== Tyrosyl-Valine ==

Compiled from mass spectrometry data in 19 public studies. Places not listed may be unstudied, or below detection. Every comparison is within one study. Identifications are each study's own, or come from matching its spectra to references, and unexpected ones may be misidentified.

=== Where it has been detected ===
* feces (Homo sapiens)	3 studies
* cultured cells (Amycolatopsis japonicum)	1 study
* fruit (Ananas comosus)	1 study
* plant tissue (Astragalus membranaceus)	1 study
* ground meat (Bos taurus)	1 study
* plant tissue (Coptis chinensis)	1 study
* cultured cells (Eggerthella lenta)	1 study
* cultured cells (Fusobacterium nucleatum)	1 study
* jejunum lumen (Homo sapiens)	1 study
* intestinal lumen (Homo sapiens)	1 study
* stool (Homo sapiens)	1 study
* cultured cells (Lacticaseibacillus casei)	1 study
* apple cider (Malus domestica)	1 study
* duodenum (Mus musculus)	1 study
* feces (Mus musculus)	1 study
* small intestinal content (Mus musculus)	1 study
* cecal contents (Mus musculus)	1 study
* cecal contents (Mus musculus with Eggerthella lenta)	1 study
* large intestine contents (Mus musculus)	1 study
* large intestine contents (Mus musculus with Eggerthella lenta)	1 study
* small intestine contents (Mus musculus)	1 study
* small intestine contents (Mus musculus with Eggerthella lenta)	1 study
* plant tissue (Pinellia ternata)	1 study
* cultured cells (Veillonella parvula)	1 study
* grape (Vitis vinifera)	1 study
* feces (microbial community with Homo sapiens)	1 study
* sauerkraut (food fermentation metagenome)	1 study

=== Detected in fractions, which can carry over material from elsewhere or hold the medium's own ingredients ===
* cultured cells, culture medium (Chlorogloeopsis fritschii)	1 study
* cultured cells, culture medium (Veillonella parvula)	1 study

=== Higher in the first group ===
* age 2 months vs birth [feces of infants and young children]: 3.6-fold (n=40)
* age 6 months vs birth [feces of infants and young children]: 4.1-fold (n=40)
* age 24 months vs birth [feces of infants and young children]: 2.5-fold (n=40)
* colorectal adenoma vs healthy controls [human feces]: 1.5-fold (n=30)

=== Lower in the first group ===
* 48 h vs 6 h of growth in BHI-R medium [anaerobic liquid cultures of Eggerthella lenta (cells and medium)]: 1.5-fold (n=3)
* 48 h vs 6 h of growth in CHG-R medium [anaerobic liquid cultures of Eggerthella lenta (cells and medium)]: 1.9-fold (n=3)
* 48 h vs 6 h of growth in Mega-R medium [anaerobic liquid cultures of Eggerthella lenta (cells and medium)]: 1.5-fold (n=3)
* 48 h vs 6 h of growth in Mega medium [anaerobic liquid cultures of Fusobacterium nucleatum (cells and medium)]: 1.6-fold (n=3)